# Phosphatidylcholines, sphingomyelins and acylcarnitines in blood plasma of lean male Wistar rats

Blood plasma was taken from lean male Wistar rats kept on standard chow, which served as age-matched controls in a study of obesity, gastric bypass surgery and faecal transplantation. Lipids and carnitines were quantified with a targeted kit covering phosphatidylcholines (diacyl and acyl-alkyl), lysophosphatidylcholines, sphingomyelins, free carnitine and acylcarnitines.

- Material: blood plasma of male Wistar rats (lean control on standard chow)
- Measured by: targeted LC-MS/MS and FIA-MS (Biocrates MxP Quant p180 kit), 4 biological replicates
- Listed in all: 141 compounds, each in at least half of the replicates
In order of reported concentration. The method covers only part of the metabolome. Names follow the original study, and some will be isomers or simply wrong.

- PC 34:2
- PC 36:4
- LPC 16:0
- PC 38:4
- PC 36:2
- Carnitine
- LPC 18:0
- PC 38:6
- LPC 18:2
- PC 34:1
- LPC 20:4
- PC 38:5
- CAR 2:0
- PC 36:3
- PC 40:6
- SM with a 16:0 acyl chain
- LPC 18:1
- SM with a 24:1 acyl chain
- SM with a 24:0 acyl chain
- PC 38:3
- PC 36:1
- PC 40:5
- PC 32:1
- PC 34:3
- LPC 16:1
- PC 32:0
- PC 36:5
- PC O-38:4
- LPC 14:0
- CAR 4:0
- SM 22:1;O3
- PC O-36:4
- PC O-36:2
- PC O-40:1
- PC O-38:5
- LPC 17:0
- PC O-34:2
- LPC 20:3
- SM with a 16:1 acyl chain
- PC 40:4
- PC O-40:4
- PC 32:2
- PC O-34:1
- PC O-38:2
- PC 34:4
- CAR 3:0
- PC O-44:3
- SM with a 18:0 acyl chain
- PC O-40:6
- SM 24:1;O3
- SM 22:2;O3
- PC O-38:0
- PC O-38:6
- PC 36:0
- PC O-36:5
- PC O-36:1
- PC O-40:5
- PC O-38:3
- PC 30:0
- PC O-42:3
- PC 26:0
- PC O-42:5
- PC O-42:0
- PC O-36:3
- SM 14:1;O3
- CAR 5:0
- PC O-42:1
- SM with a 18:1 acyl chain
- CAR 10:2
- PC O-40:2
- PC 38:0
- PC O-32:1
- PC 36:6
- PC O-34:0
- PC O-40:3
- PC O-42:2
- PC 42:6
- LPC 24:0
- LPC 28:1
- LPC 28:0
- SM with a 26:1 acyl chain
- CAR 12:1
- PC 40:3
- PC O-34:3
- PC 40:2
- CAR 12:0;DiC
- LPC 26:1
- PC O-38:1
- PC O-36:0
- CAR 14:0
- SM 16:1;O3
- PC O-44:4
- PC O-30:0
- PC 42:4
- LPC 26:0
- PC 40:1
- PC O-44:5
- PC 42:2
- CAR 14:1
- PC 42:5
- CAR 14:2
- PC 24:0
- CAR 16:1
- CAR 4:1
- CAR 5:1
- PC O-42:4
- PC O-44:6
- PC 42:0
- SM with a 26:0 acyl chain
- CAR 16:0
- CAR 8:0
- CAR 10:0
- PC 32:3
- CAR 14:1;O
- CAR 14:2;OH
- CAR 4:0;OH
- PC 42:1
- PC O-32:2
- Methylglutarylcarnitine
- CAR 12:0
- CAR 3:1
- PC O-30:1
- CAR 9:0
- CAR 6:1
- CAR 5:1;DiC
- SM with a 22:3 acyl chain
- SM with a 20:2 acyl chain
- CAR 10:1
- PC O-30:2
- CAR 18:2
- CAR 7:0;diacid
- CAR 18:1
- PC 30:2
- CAR 16:0;OH
- CAR 3:0;OH
- CAR 18:0
- CAR 16:1;O
- CAR 16:2
- CAR 18:1;O
- CAR 16:2;OH
- PC 38:1

Diacyl phosphatidylcholines with linoleate- or arachidonate-containing species such as PC 34:2 and PC 36:4 lead the list, followed closely by LPC 16:0 and PC 38:4, as is typical of circulating lipoproteins. Free carnitine and acetylcarnitine (CAR 2:0) are the most abundant carnitine species, and most long-chain acylcarnitines sit near the bottom.